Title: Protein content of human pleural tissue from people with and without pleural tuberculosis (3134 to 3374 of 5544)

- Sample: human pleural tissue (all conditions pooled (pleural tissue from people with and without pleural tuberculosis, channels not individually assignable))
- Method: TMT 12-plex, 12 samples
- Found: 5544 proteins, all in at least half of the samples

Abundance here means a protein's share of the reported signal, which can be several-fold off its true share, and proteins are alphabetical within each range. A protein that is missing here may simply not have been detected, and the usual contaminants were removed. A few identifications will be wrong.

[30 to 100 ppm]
Gene,Accession,Name
AAAS,Q9NRG9,Aladin
AARS2,Q5JTZ9,"Alanine--tRNA ligase, mitochondrial"
ABAT,P80404,"4-aminobutyrate aminotransferase, mitochondrial"
ACYP2,P14621,Acylphosphatase-2
ADAMDEC1,O15204,ADAM DEC1
AMDHD2,Q9Y303,N-acetylglucosamine-6-phosphate deacetylase
ANAPC1,Q9H1A4,Anaphase-promoting complex subunit 1
ANAPC7,Q9UJX3,Anaphase-promoting complex subunit 7
AP5M1,Q9H0R1,AP-5 complex subunit mu-1
APOA2,P02652,Apolipoprotein A-II
APOM,O95445,Apolipoprotein M
ARF5,P84085,ADP-ribosylation factor 5
ARHGEF7,Q14155,Rho guanine nucleotide exchange factor 7
ARID1B,Q8NFD5,AT-rich interactive domain-containing protein 1B
ARRDC1,Q8N5I2,Arrestin domain-containing protein 1
ASNS,P08243,Asparagine synthetase [glutamine-hydrolyzing]
ATG5,Q9H1Y0,Autophagy protein 5
ATP6AP1,Q15904,V-type proton ATPase subunit S1
ATXN2,Q99700,Ataxin-2
AVL9,Q8NBF6,Late secretory pathway protein AVL9 homolog
BABAM1,Q9NWV8,BRISC and BRCA1-A complex member 1
BCAS2,O75934,Pre-mRNA-splicing factor SPF27
BCKDHB,P21953,"2-oxoisovalerate dehydrogenase subunit beta, mitochondrial"
BLOC1S4,Q9NUP1,Biogenesis of lysosome-related organelles complex 1 subunit 4
BNIP1,Q12981,Vesicle transport protein SEC20
BPI,P17213,Bactericidal permeability-increasing protein
BTAF1,O14981,TATA-binding protein-associated factor 172
C2CD2L,O14523,Phospholipid transfer protein C2CD2L
CAMP,P49913,Cathelicidin antimicrobial peptide
CAPN7,Q9Y6W3,Calpain-7
CASP6,P55212,Caspase-6
CD151,P48509,CD151 antigen
CD46,P15529,Membrane cofactor protein
CD84,Q9UIB8,SLAM family member 5
CDK5,Q00535,Cyclin-dependent kinase 5
CEBPZ,Q03701,CCAAT/enhancer-binding protein zeta
CEMIP,Q8WUJ3,Cell migration-inducing and hyaluronan-binding protein
CERS2,Q96G23,Ceramide synthase 2
CFHR3,Q02985,Complement factor H-related protein 3
CHCHD2,Q9Y6H1,Coiled-coil-helix-coiled-coil-helix domain-containing protein 2
CLEC16A,Q2KHT3,Protein CLEC16A
CNNM4,Q6P4Q7,Metal transporter CNNM4
CNOT3,O75175,CCR4-NOT transcription complex subunit 3
CNOT7,Q9UIV1,CCR4-NOT transcription complex subunit 7
COASY,Q13057,Bifunctional coenzyme A synthase
COLEC10,Q9Y6Z7,Collectin-10
COPS6,Q7L5N1,COP9 signalosome complex subunit 6
COPS8,Q99627,COP9 signalosome complex subunit 8
CREB1,P16220,Cyclic AMP-responsive element-binding protein 1
CRK,P46108,Adapter molecule crk
CSNK1D,P48730,Casein kinase I isoform delta
CYBA,P13498,Cytochrome b-245 light chain
CYP2S1,Q96SQ9,Cytochrome P450 2S1
DCAF7,P61962,DDB1- and CUL4-associated factor 7
DDX50,Q9BQ39,ATP-dependent RNA helicase DDX50
DEFA1,P59665,Neutrophil defensin 1
DENND4B,O75064,DENN domain-containing protein 4B
DERA,Q9Y315,Deoxyribose-phosphate aldolase
DERL1,Q9BUN8,Derlin-1
DLGAP4,Q9Y2H0,Disks large-associated protein 4
DNAJB2,P25686,DnaJ homolog subfamily B member 2
DOCK6,Q96HP0,Dedicator of cytokinesis protein 6
DPH5,Q9H2P9,Diphthine methyl ester synthase
DPY19L1,Q2PZI1,Protein C-mannosyl-transferase DPY19L1
DUSP3,P51452,Dual specificity protein phosphatase 3
EEF1E1,O43324,Eukaryotic translation elongation factor 1 epsilon-1
EFNB1,P98172,Ephrin-B1
EIF2D,P41214,Eukaryotic translation initiation factor 2D
ELOB,Q15370,Elongin-B
ELP2,Q6IA86,Elongator complex protein 2
EMB,Q6PCB8,Embigin
ERCC3,P19447,General transcription and DNA repair factor IIH helicase/translocase subunit XPB
ERI1,Q8IV48,3'-5' exoribonuclease 1
EXOSC9,Q06265,Exosome complex component RRP45
F12,P00748,Coagulation factor XII
FDPS,P14324,Farnesyl pyrophosphate synthase
FRMD4A,Q9P2Q2,FERM domain-containing protein 4A
G3BP2,Q9UN86,Ras GTPase-activating protein-binding protein 2
GALNT1,Q10472,Polypeptide N-acetylgalactosaminyltransferase 1
GHITM,Q9H3K2,Growth hormone-inducible transmembrane protein
GLA,P06280,Alpha-galactosidase A
GLMN,Q92990,Glomulin
GNAI3,P08754,Guanine nucleotide-binding protein G(i) subunit alpha-3
GOLPH3,Q9H4A6,Golgi phosphoprotein 3
GUK1,Q16774,Guanylate kinase
H2AC14,Q99878,Histone H2A type 1-J
HINT1,P49773,Adenosine 5'-monophosphoramidase HINT1
HMBS,P08397,Porphobilinogen deaminase
HNRNPH3,P31942,Heterogeneous nuclear ribonucleoprotein H3
HS1BP3,Q53T59,HCLS1-binding protein 3
HSPA13,P48723,Heat shock 70 kDa protein 13
IDH3B,O43837,"Isocitrate dehydrogenase [NAD] subunit beta, mitochondrial"
IGFBP7,Q16270,Insulin-like growth factor-binding protein 7
IGLV3-19,P01714,Immunoglobulin lambda variable 3-19
INTS13,Q9NVM9,Integrator complex subunit 13
IPO11,Q9UI26,Importin-11
IPO8,O15397,Importin-8
ITGB5,P18084,Integrin beta-5
ITPR3,Q14573,"Inositol 1,4,5-trisphosphate-gated calcium channel ITPR3"
ITPRID2,P28290,Protein ITPRID2
LHPP,Q9H008,Phospholysine phosphohistidine inorganic pyrophosphate phosphatase
LIPA,P38571,Lysosomal acid lipase/cholesteryl ester hydrolase
LTBP3,Q9NS15,Latent-transforming growth factor beta-binding protein 3
MARK3,P27448,MAP/microtubule affinity-regulating kinase 3
MASP2,O00187,Mannan-binding lectin serine protease 2
MBD1,Q9UIS9,Methyl-CpG-binding domain protein 1
MDC1,Q14676,Mediator of DNA damage checkpoint protein 1
MED16,Q9Y2X0,Mediator of RNA polymerase II transcription subunit 16
MKRN2,Q9H000,E3 ubiquitin-protein ligase makorin-2
MMRN2,Q9H8L6,Multimerin-2
MROH1,Q8NDA8,Maestro heat-like repeat-containing protein family member 1
MRPL2,Q5T653,Large ribosomal subunit protein uL2m
MSH3,P20585,DNA mismatch repair protein Msh3
MTMR6,Q9Y217,"Phosphatidylinositol-3,5-bisphosphate 3-phosphatase MTMR6"
MTPAP,Q9NVV4,"Poly(A) RNA polymerase, mitochondrial"
NAAA,Q02083,N-acylethanolamine-hydrolyzing acid amidase
NABP1,Q96AH0,SOSS complex subunit B2
NCOA7,Q8NI08,Nuclear receptor coactivator 7
NCSTN,Q92542,Nicastrin
NDUFB9,Q9Y6M9,NADH dehydrogenase [ubiquinone] 1 beta subcomplex subunit 9
NDUFS3,O75489,"NADH dehydrogenase [ubiquinone] iron-sulfur protein 3, mitochondrial"
NOL11,Q9H8H0,Nucleolar protein 11
NPC1,O15118,NPC intracellular cholesterol transporter 1
NR3C1,P04150,Glucocorticoid receptor
NT5DC2,Q9H857,5'-nucleotidase domain-containing protein 2
NUCKS1,Q9H1E3,Nuclear ubiquitous casein and cyclin-dependent kinase substrate 1
OAS1,P00973,2'-5'-oligoadenylate synthase 1
OCRL,Q01968,Inositol polyphosphate 5-phosphatase OCRL
OPA3,Q9H6K4,Optic atrophy 3 protein
OSBPL11,Q9BXB4,Oxysterol-binding protein-related protein 11
OXA1L,Q15070,Mitochondrial inner membrane protein OXA1L
PAK1IP1,Q9NWT1,p21-activated protein kinase-interacting protein 1
PARVB,Q9HBI1,Beta-parvin
PC,P11498,"Pyruvate carboxylase, mitochondrial"
PCBP2,Q15366,Poly(rC)-binding protein 2
PCCB,P05166,"Propionyl-CoA carboxylase beta chain, mitochondrial"
PCSK9,Q8NBP7,Proprotein convertase subtilisin/kexin type 9
PCTP,Q9UKL6,Phosphatidylcholine transfer protein
PDCD10,Q9BUL8,Programmed cell death protein 10
PEA15,Q15121,Astrocytic phosphoprotein PEA-15
PEAK1,Q9H792,Inactive tyrosine-protein kinase PEAK1
PEX3,P56589,Peroxisomal biogenesis factor 3
PFDN6,O15212,Prefoldin subunit 6
PGM5,Q15124,Phosphoglucomutase-like protein 5
PGRMC1,O00264,Membrane-associated progesterone receptor component 1
PHF6,Q8IWS0,PHD finger protein 6
PHIP,Q8WWQ0,PH-interacting protein
PIGS,Q96S52,GPI-anchor transamidase component PIGS
PLCG1,P19174,"1-phosphatidylinositol 4,5-bisphosphate phosphodiesterase gamma-1"
PLEKHM2,Q8IWE5,Pleckstrin homology domain-containing family M member 2
PLXDC2,Q6UX71,Plexin domain-containing protein 2
PLXNA1,Q9UIW2,Plexin-A1
POFUT1,Q9H488,GDP-fucose protein O-fucosyltransferase 1
POGLUT2,Q6UW63,Protein O-glucosyltransferase 2
POLR2C,P19387,DNA-directed RNA polymerase II subunit RPB3
POLR2H,P52434,"DNA-directed RNA polymerases I, II, and III subunit RPABC3"
PON2,Q15165,Serum paraoxonase/arylesterase 2
PPAT,Q06203,Amidophosphoribosyltransferase
PPIL3,Q9H2H8,Peptidyl-prolyl cis-trans isomerase-like 3
PPP1R12B,O60237,Protein phosphatase 1 regulatory subunit 12B
PPP4R1,Q8TF05,Serine/threonine-protein phosphatase 4 regulatory subunit 1
PRG2,P13727,Bone marrow proteoglycan
PRKG1,Q13976,cGMP-dependent protein kinase 1
PRUNE1,Q86TP1,Exopolyphosphatase PRUNE1
PSME3,P61289,Proteasome activator complex subunit 3
PSTPIP1,O43586,Proline-serine-threonine phosphatase-interacting protein 1
PYM1,Q9BRP8,Partner of Y14 and mago
RAD23A,P54725,UV excision repair protein RAD23 homolog A
RANBP1,P43487,Ran-specific GTPase-activating protein
RAPGEF6,Q8TEU7,Rap guanine nucleotide exchange factor 6
RASGRP2,Q7LDG7,RAS guanyl-releasing protein 2
RB1CC1,Q8TDY2,RB1-inducible coiled-coil protein 1
RBBP6,Q7Z6E9,E3 ubiquitin-protein ligase RBBP6
RBM26,Q5T8P6,RNA-binding protein 26
RBM3,P98179,RNA-binding protein 3
RBM5,P52756,RNA-binding protein 5
RCN3,Q96D15,Reticulocalbin-3
RFX1,P22670,MHC class II regulatory factor RFX1
RIC8A,Q9NPQ8,Chaperone Ric-8A
RNASE1,P07998,Ribonuclease pancreatic
RNASEH2A,O75792,Ribonuclease H2 subunit A
RPS6KB1,P23443,Ribosomal protein S6 kinase beta-1
RRM2B,Q7LG56,Ribonucleoside-diphosphate reductase subunit M2 B
RTN3,O95197,Reticulon-3
SCAF4,O95104,SR-related and CTD-associated factor 4
SCRIB,Q14160,Protein scribble homolog
SCRN1,Q12765,Secernin-1
SDE2,Q6IQ49,Splicing regulator SDE2
SEPHS1,P49903,"Selenide, water dikinase 1"
SF3A2,Q15428,Splicing factor 3A subunit 2
SFRP4,Q6FHJ7,Secreted frizzled-related protein 4
SH2D4A,Q9H788,SH2 domain-containing protein 4A
SLC16A1,P53985,Monocarboxylate transporter 1
SLC30A7,Q8NEW0,Zinc transporter 7
SLC35B2,Q8TB61,Adenosine 3'-phospho 5'-phosphosulfate transporter 1
SLC39A8,Q9C0K1,Metal cation symporter ZIP8
SLC4A1AP,Q9BWU0,Kanadaptin
SMARCAD1,Q9H4L7,SWI/SNF-related matrix-associated actin-dependent regulator of chromatin subfamily A containing DEAD/H box 1
SMC2,O95347,Structural maintenance of chromosomes protein 2
SMPD4,Q9NXE4,Sphingomyelin phosphodiesterase 4
SNX12,Q9UMY4,Sorting nexin-12
STAM2,O75886,Signal transducing adapter molecule 2
STAMBP,O95630,STAM-binding protein
STEAP3,Q658P3,Metalloreductase STEAP3
STING1,Q86WV6,Stimulator of interferon genes protein
STK26,Q9P289,Serine/threonine-protein kinase 26
STX18,Q9P2W9,Syntaxin-18
SUN1,O94901,SUN domain-containing protein 1
SURF6,O75683,Surfeit locus protein 6
TAOK1,Q7L7X3,Serine/threonine-protein kinase TAO1
TBC1D17,Q9HA65,TBC1 domain family member 17
TBC1D23,Q9NUY8,TBC1 domain family member 23
TBC1D24,Q9ULP9,TBC1 domain family member 24
TBL3,Q12788,Transducin beta-like protein 3
TIGAR,Q9NQ88,"Fructose-2,6-bisphosphatase TIGAR"
TMED8,Q6PL24,Protein TMED8
TMEM245,Q9H330,Transmembrane protein 245
TMEM30A,Q9NV96,Cell cycle control protein 50A
TNFAIP8,O95379,Tumor necrosis factor alpha-induced protein 8
TOM1L2,Q6ZVM7,TOM1-like protein 2
TPCN1,Q9ULQ1,Two pore channel protein 1
TRAF3IP3,Q9Y228,TRAF3-interacting JNK-activating modulator
TRIR,Q9BQ61,Telomerase RNA component interacting RNase
TSC1,Q92574,Hamartin
TSC2,P49815,Tuberin
TSR1,Q2NL82,Pre-rRNA-processing protein TSR1 homolog
TTC5,Q8N0Z6,Tetratricopeptide repeat protein 5
TTLL12,Q14166,Tubulin--tyrosine ligase-like protein 12
TXNDC12,O95881,Thioredoxin domain-containing protein 12
TXNRD2,Q9NNW7,"Thioredoxin reductase 2, mitochondrial"
UBA3,Q8TBC4,NEDD8-activating enzyme E1 catalytic subunit
UBE2I,P63279,SUMO-conjugating enzyme UBC9
UBXN4,Q92575,UBX domain-containing protein 4
UGGT2,Q9NYU1,UDP-glucose:glycoprotein glucosyltransferase 2
VPS36,Q86VN1,Vacuolar protein-sorting-associated protein 36
WFS1,O76024,Wolframin
XIAP,P98170,E3 ubiquitin-protein ligase XIAP
XPNPEP3,Q9NQH7,Xaa-Pro aminopeptidase 3
YTHDF3,Q7Z739,YTH domain-containing family protein 3
ZMYND11,Q15326,Zinc finger MYND domain-containing protein 11
ZNF598,Q86UK7,E3 ubiquitin-protein ligase ZNF598